**N-Acetylornithine**

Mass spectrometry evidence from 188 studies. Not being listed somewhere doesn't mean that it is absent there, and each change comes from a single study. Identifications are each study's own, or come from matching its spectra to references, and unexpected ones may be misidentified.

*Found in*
blood plasma (Homo sapiens): 19 studies
blood serum (Homo sapiens): 12 studies
blood serum (Mus musculus): 12 studies
liver (Mus musculus): 11 studies
infected red blood cells (Plasmodium falciparum with Homo sapiens): 11 studies
feces (Homo sapiens): 6 studies
feces (Mus musculus): 6 studies
blood plasma (Mus musculus): 6 studies
heart (Mus musculus): 5 studies
cerebrospinal fluid (Homo sapiens): 4 studies
cecal contents (Mus musculus): 4 studies
kidney (Mus musculus): 4 studies
red blood cells (Homo sapiens): 3 studies
spleen (Mus musculus): 3 studies
hippocampus (Mus musculus): 3 studies
feces (microbial community with Homo sapiens): 3 studies
shoot (Arabidopsis thaliana): 2 studies
cultured cells (Escherichia coli): 2 studies
platelets (Homo sapiens): 2 studies
A375 cells (Homo sapiens): 2 studies
small intestine contents (Mus musculus): 2 studies
CD4+ T cells (Mus musculus): 2 studies
red blood cells (Mus musculus): 2 studies
colon (Mus musculus): 2 studies
cecum (Mus musculus): 2 studies
CD8+ T cells (Mus musculus): 2 studies
retina (Mus musculus): 2 studies
frontal cortex (Mus musculus): 2 studies
liver (Rattus norvegicus): 2 studies
cultured cells (Saccharomyces cerevisiae): 2 studies
cultured cells (Salmonella enterica): 2 studies
feces (microbial community with Mus musculus): 2 studies
cultured cells (Acinetobacter johnsonii): 1 study
cultured cells (Acinetobacter radioresistens): 1 study
seedling (Arabidopsis thaliana): 1 study
cultured cells (Auxenochlorella protothecoides): 1 study
blood plasma (Bos taurus): 1 study
uterine fluid (Bos taurus): 1 study
whole animal (Caenorhabditis elegans): 1 study
ileum (Canis lupus familiaris): 1 study
colon (Canis lupus familiaris): 1 study
rectum (Canis lupus familiaris): 1 study
mother bulb (Corydalis yanhusuo): 1 study
son bulb (Corydalis yanhusuo): 1 study
larva (Danio rerio): 1 study
head (Drosophila melanogaster): 1 study
cultured cells (Eggerthella lenta): 1 study
fruit (Eriobotrya japonica): 1 study
feces (Felis catus): 1 study
cultured cells (Fusobacterium nucleatum): 1 study
cultured cells (Haemophilus influenzae): 1 study
latex (Hevea brasiliensis): 1 study
scalp (Homo sapiens): 1 study
MCF7 cells (Homo sapiens): 1 study
8988T cells (Homo sapiens): 1 study
induced neurons (Homo sapiens): 1 study
HOG cells (Homo sapiens): 1 study
neutrophils (Homo sapiens): 1 study
thyroid (Homo sapiens): 1 study
left ventricle (Homo sapiens): 1 study
KURAMOCHI cells (Homo sapiens): 1 study
feces (Homo sapiens with Campylobacter): 1 study
liver (Homo sapiens): 1 study
primary tumor (Homo sapiens): 1 study
metastatic tumor (Homo sapiens): 1 study
skin-derived cells (Homo sapiens): 1 study
U2OS cells (Homo sapiens): 1 study
lymphoblastoid cells (Homo sapiens): 1 study
MIA PaCa-2 cells (Homo sapiens): 1 study
blood (Homo sapiens): 1 study
vitreous humor (Homo sapiens): 1 study
A375-VR cells (Homo sapiens): 1 study
IMR-90 cells (Homo sapiens): 1 study
A549 cells (Homo sapiens): 1 study
H1299 cells (Homo sapiens): 1 study
urine (Homo sapiens): 1 study
MDS-L cells (Homo sapiens): 1 study
liver (Macaca fascicularis): 1 study
blood serum (Macaca fascicularis): 1 study
hepatic portal vein serum (Macaca fascicularis): 1 study
cecal contents (Mesocricetus auratus): 1 study
epididymal white adipose tissue (Mus musculus): 1 study
skeletal muscle (Mus musculus): 1 study
feces (Mus musculus with Clostridia): 1 study
blood (Mus musculus): 1 study
peritoneal macrophages (Mus musculus): 1 study
stress erythroid progenitors (Mus musculus): 1 study
duodenum (Mus musculus): 1 study
brain (Mus musculus): 1 study
hematopoietic stem and progenitor cells (Mus musculus): 1 study
tumor-infiltrating neutrophils (Mus musculus): 1 study
cecum (Mus musculus with microbial community): 1 study
spleen and lymph node CD8+ T cells (Mus musculus): 1 study
cecal contents (Mus musculus with Eggerthella lenta): 1 study
large intestine contents (Mus musculus): 1 study
large intestine contents (Mus musculus with Eggerthella lenta): 1 study
small intestine contents (Mus musculus with Eggerthella lenta): 1 study
choroid plexus (Mus musculus): 1 study
cerebrospinal fluid (Mus musculus): 1 study
CD8 CAR-T cells (Mus musculus): 1 study
cortex (Mus musculus): 1 study
white adipose tissue (Mus musculus): 1 study
amygdala (Mus musculus): 1 study
urine (Mus musculus): 1 study
bone marrow-derived macrophages (Mus musculus): 1 study
bone marrow-derived macrophages (Mus musculus with Escherichia coli): 1 study
cerebral cortex (Mus musculus): 1 study
extensor digitorum longus muscle (Mus musculus): 1 study
soleus muscle (Mus musculus): 1 study
astrocytes (Mus musculus): 1 study
blood serum (Oncorhynchus mykiss): 1 study
cultured cells (Plasmodium falciparum): 1 study
infected red blood cells (Plasmodium falciparum): 1 study
cultured cells (Porphyromonas gingivalis): 1 study
blood serum (Rattus norvegicus): 1 study
blood plasma (Rattus norvegicus): 1 study
hippocampus (Rattus norvegicus): 1 study
cortex (Rattus norvegicus): 1 study
hypothalamus (Rattus norvegicus): 1 study
gastrocnemius muscle (Rattus norvegicus): 1 study
skeletal muscle (vastus lateralis) (Rattus norvegicus): 1 study
heart (Rattus norvegicus): 1 study
kidney (Rattus norvegicus): 1 study
adrenal gland (Rattus norvegicus): 1 study
colon (Rattus norvegicus): 1 study
spleen (Rattus norvegicus): 1 study
ovary (Rattus norvegicus): 1 study
lung (Rattus norvegicus): 1 study
small intestine (Rattus norvegicus): 1 study
brown adipose tissue (Rattus norvegicus): 1 study
white adipose tissue (Rattus norvegicus): 1 study
vena cava (Rattus norvegicus): 1 study
cerebrospinal fluid (Rattus norvegicus): 1 study
adult female worms (Schistosoma mansoni): 1 study
cultured cells (Streptococcus gordonii): 1 study
cultured cells (Streptococcus mutans): 1 study
cultured cells (Streptococcus oralis): 1 study
cultured cells (Trypanosoma brucei brucei): 1 study
tadpole (Xenopus tropicalis): 1 study
gut (microbial community with Mus musculus): 1 study
small intestine contents (microbial community with Mus musculus): 1 study
cecal contents (microbial community with Mus musculus): 1 study
cecal microbiota (microbial community): 1 study
feces (microbial community with Canis lupus familiaris): 1 study

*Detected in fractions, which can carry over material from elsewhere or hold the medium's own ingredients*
culture medium (Homo sapiens): 2 studies
culture medium (Mus musculus): 2 studies
cultured cells, culture medium (Acinetobacter johnsonii): 1 study
cultured cells, culture medium (Acinetobacter radioresistens): 1 study
cultured cells, culture medium (Eggerthella lenta): 1 study
cultured cells, culture medium (Escherichia coli): 1 study
HT-29 cells, culture medium (Homo sapiens): 1 study
Caco-2 cells, culture medium (Homo sapiens): 1 study
cardiac fibroblasts, culture medium (Homo sapiens): 1 study
HEC-1-A cells, culture medium (Streptococcus pyogenes with Homo sapiens): 1 study
cultured cells, culture medium (Veillonella parvula): 1 study

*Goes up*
trisomy 21 vs euploid controls, in plasma from people: 1.7-fold (n=48)
DSS colitis (1.5% DSS for 5 days) vs control, in cecal contents of C57BL/6 mice: 1.9-fold (n=5)
14SM colonization vs germ-free, both on fiber-free diet, in cecal contents of BALB/c mice colonized with a 14-member synthetic human gut microbiota vs cecal contents of germ-free BALB/c mice: 5.4-fold (n=4)
14SM colonization vs germ-free, both on fiber-rich diet, in cecal contents of BALB/c mice colonized with a 14-member synthetic human gut microbiota vs cecal contents of germ-free BALB/c mice: 6.9-fold (n=4)
embryonic (E14.5) CSF vs adult female CSF, both frozen, in frozen cerebrospinal fluid of CD-1 mice vs frozen cerebrospinal fluid of adult CD-1 mice: 2.4-fold (n=4)
embryonic (E14.5) CSF vs adult male CSF, both frozen, in frozen cerebrospinal fluid of CD-1 mice vs frozen cerebrospinal fluid of adult CD-1 mice: 1.7-fold (n=4)
co-culture with Streptococcus gordonii vs F. nucleatum alone, in Fusobacterium nucleatum subsp. nucleatum ATCC 25586 cells grown in defined medium in a Transwell lower chamber: quantified only in With S. gordonii (n=3)
MIPS15 (1 µM, 5 h) vs DMSO, in cultured bloodstream-form Trypanosoma brucei brucei strain 427 cells: 1.6-fold (n=4)
10 mM acetate vs 0 mM acetate in DSM 2243 cultures at 50 h, in culture supernatant of Eggerthella lenta in defined EDM1 medium: 53-fold (n=3)
10 mM acetate vs 0 mM acetate in AB8n2 cultures at 50 h, in culture supernatant of Eggerthella lenta in defined EDM1 medium: 44-fold (n=3)
DSM 2243 culture vs uninoculated medium, both with 1 mM acetate at 50 h, in culture supernatant of Eggerthella lenta in defined EDM1 medium: 15-fold (n=3)
AB8n2 culture vs uninoculated medium, both with 1 mM acetate at 50 h, in culture supernatant of Eggerthella lenta in defined EDM1 medium: 8.3-fold (n=3); this study has 5 more such comparisons
4 h after SAM withdrawal vs 0 h, in SAM1 SAM2 double-knockout Saccharomyces cerevisiae cells (CEN.PK): 1.6-fold (n=3)
6 h after SAM withdrawal vs 0 h, in SAM1 SAM2 double-knockout Saccharomyces cerevisiae cells (CEN.PK): 2.4-fold (n=3)
15 h after SAM withdrawal vs 0 h, in SAM1 SAM2 double-knockout Saccharomyces cerevisiae cells (CEN.PK): 3.2-fold (n=3)
48 h vs 6 h of growth in BHI-R medium, in anaerobic liquid cultures of Eggerthella lenta (cells and medium): 2-fold (n=3)
48 h vs 6 h of growth in CHG-R medium, in anaerobic liquid cultures of Eggerthella lenta (cells and medium): 2.1-fold (n=3)
48 h vs 6 h of growth in Mega-R medium, in anaerobic liquid cultures of Eggerthella lenta (cells and medium): 7.7-fold (n=3)
48 h vs 6 h of growth in Mega medium, in anaerobic liquid cultures of Fusobacterium nucleatum (cells and medium): 2-fold (n=3)
400 µM H2O2 (30 min) vs untreated, in Salmonella enterica cells grown in MOPS-glucose minimal medium: 5.2-fold (n=5)
Clostridia consortium colonization vs germ-free, in feces of germ-free C57BL/6 mice: 19-fold (n=4)
day 6 vs day -1 in sham-dosed controls, in feces of weaned piglets: 11-fold (n=4)
age 2 months vs birth, in feces of infants and young children: 1.7-fold (n=40)
grain-based chow vs low-fiber purified diet, both with anti-PD-1, in feces of female C57BL/6J mice bearing subcutaneous tumors: 1.7-fold (n=6)
high-cellulose purified diet vs low-fiber purified diet, both with anti-PD-1, in feces of female C57BL/6J mice bearing subcutaneous tumors: 2.1-fold (n=6)
high-cellulose purified diet with 1.9% inulin vs low-fiber purified diet, both with anti-PD-1, in feces of female C57BL/6J mice bearing subcutaneous tumors: 2.1-fold (n=6)
high-cellulose purified diet with 8% inulin vs low-fiber purified diet, both with anti-PD-1, in feces of female C57BL/6J mice bearing subcutaneous tumors: 2.1-fold (n=6)
specific pathogen free microbiota vs germ-free, in feces of adult male C57BL/6 mice: 17-fold (n=6)
severe hyperglycemia (streptozotocin diabetes, standard insulin) vs non-diabetic control, in kidney cortex of male Sprague Dawley rats: 4-fold (n=12)
olaparib (320 uM, 24 h) vs untreated, in resistant cells, in human Kuramochi ovarian cancer cells adapted to 320 uM olaparib: 2-fold (n=3)
ndufs2-/- vs wild type, in whole 7-day-old zebrafish larvae: 1.7-fold (n=3)
iron dextran infusion vs saline infusion, both not irradiated, in red blood cells of mice: 1.5-fold (n=4)
acc1-5 mutant vs wild type, in 12-day-old Arabidopsis thaliana Col-0 seedlings: 9.6-fold (n=7)
mto1 mutant vs wild type, in aerial parts of 18-day-old Arabidopsis thaliana Col-0 plants grown on MS medium: 1.8-fold (n=13)
HbbTh3/+ beta-thalassemia model vs wild type, in spleen of aged C57BL/6 mice: 1.8-fold (n=9)

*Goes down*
antibiotic treatment vs conventional microbiota, at ZT11, in amygdala of adult male mice: 1.6-fold (n=7)
high-fat diet for 10 weeks vs chow diet, both in adult mice, in blood plasma of male C57BL/6 mice: 21-fold (n=10)
everolimus week 4 vs baseline, in serum of patients with advanced renal cell carcinoma: 1.9-fold (n=58)
low-fiber purified diet vs chow, both with anti-PD-1, in serum of female C57BL/6J mice bearing subcutaneous tumors: 24-fold (n=8)
gallstone disease with Liver-Gallbladder Damp-Heat syndrome vs healthy, in serum of adult humans with gallstone disease vs serum of adult humans: 2.1-fold (n=28)
heat-killed E. coli (18 h) vs untreated, in RagA knockout, in bone marrow-derived macrophages from tamoxifen-induced Cre RagA knockout mice: 1.8-fold (n=6)
streptomycin treatment vs untreated, in cecal contents of adult C57BL/6 mice: 2.9-fold (n=4)
ampicillin vs vehicle, both with mock gavage, in cecum tissue of 8-week-old female C57BL/6J mice: 15-fold (n=5)
5% D-tagatose vs no D-tagatose, both with 0.2% glucose, in Streptococcus gordonii DL1 cells grown in chemically defined medium with 0.2% glucose: 2.8-fold (n=4)
isoflurane overdose vs cervical dislocation, in epididymal white adipose tissue of adult male C57BL/6J mice: 1.8-fold (n=8)
clindamycin with placebo (days 26-28) vs baseline, in feces of healthy adult domestic shorthair cats: 2-fold (n=8)
clindamycin with synbiotic (days 26-28) vs baseline, in feces of healthy adult domestic shorthair cats: 2.4-fold (n=8)
MMV019721 (10x IC50, 2.5 h) vs untreated, in magnetically enriched Plasmodium falciparum 3D7-infected human red blood cells in culture: 2.1-fold (n=6)
MMV084978 (10x IC50, 2.5 h) vs untreated, in magnetically enriched Plasmodium falciparum 3D7-infected human red blood cells in culture: 1.6-fold (n=6)
MLN0128 (10x IC50, 2.5 h) vs untreated, in MACS-purified trophozoite-stage Plasmodium falciparum 3D7-infected human red blood cells: 3.4-fold (n=3)
halofuginone (10x IC50, 2.5 h) vs no drug, in purified 3D7 Plasmodium falciparum-infected human red blood cells: 2.3-fold (n=3)
MMV1081413 (10x IC50, 2.5 h) vs no drug, in purified 3D7 Plasmodium falciparum-infected human red blood cells: 2.2-fold (n=3)
MMV1578884 (10x IC50, 2.5 h) vs no drug, in purified 3D7 Plasmodium falciparum-infected human red blood cells: 1.5-fold (n=3)
TCMDC-124553 (10x IC50, 2.5 h) vs no drug, in purified 3D7 Plasmodium falciparum-infected human red blood cells: 1.8-fold (n=3)
AZD0156 (10x IC50, 2.5 h) vs no drug, in magnetically purified Plasmodium falciparum 3D7-infected red blood cells: 2.2-fold (n=3)
ZY19489 (10x IC50, 2.5 h) vs no drug, in MACS-purified trophozoite-stage Plasmodium falciparum Dd2 infected red blood cells: 4.5-fold (n=3)
tadalafil analogue compound 19 (10x IC50, 2.5 h) vs DMSO, in magnet-purified Plasmodium falciparum 3D7-infected human red blood cells: 15-fold (n=3, technical repeats)
tadalafil analogue compound 33 (10x IC50, 2.5 h) vs DMSO, in magnet-purified Plasmodium falciparum 3D7-infected human red blood cells: 2.2-fold (n=3, technical repeats)
tadalafil analogue compound 35 (10x IC50, 2.5 h) vs DMSO, in magnet-purified Plasmodium falciparum 3D7-infected human red blood cells: 6-fold (n=3, technical repeats)
tadalafil analogue compound 4 (10x IC50, 2.5 h) vs DMSO, in magnet-purified Plasmodium falciparum 3D7-infected human red blood cells: 6.7-fold (n=3, technical repeats)
8TTE vs DMSO control, in MACS-purified Plasmodium falciparum 3D7 infected human red blood cells at about 24 h post-invasion: 3.9-fold (n=9)
artemisinin vs DMSO control, in MACS-purified Plasmodium falciparum 3D7 infected human red blood cells at about 24 h post-invasion: 4.8-fold (n=9)
cecal ligation and puncture sepsis (24 h) vs sham, both given 12C-serine, in kidney of adult mice: 3.5-fold (n=4)
involution day 6 vs lactation day 10, in liver of female rats: 1.7-fold (n=5)
high-fat diet vs chow diet, in liver of adult male C57BL/6 mice: 2.5-fold (n=4)
severe vs mild COVID-19, in neutrophils isolated from human blood: 3.4-fold (n=26)
streptozotocin-induced hyperglycemia vs vehicle control, in retinas of postnatal day 10 C57BL/6J mice: 5.3-fold (n=6)
15 days of water withholding vs well-watered control, in roots of six-month-old potted Haloxylon salicornicum seedlings: 11-fold (n=4)
streptomycin treatment vs untreated, in lower small intestine contents of adult C57BL/6 mice: 2.1-fold (n=4)
cecal ligation and puncture vs sham, both given 12C-serine, in spleen of mice: 1.6-fold (n=4)

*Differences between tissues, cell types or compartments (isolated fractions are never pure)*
kidney vs liver, in Mus musculus: 3.6-fold lower (n=3)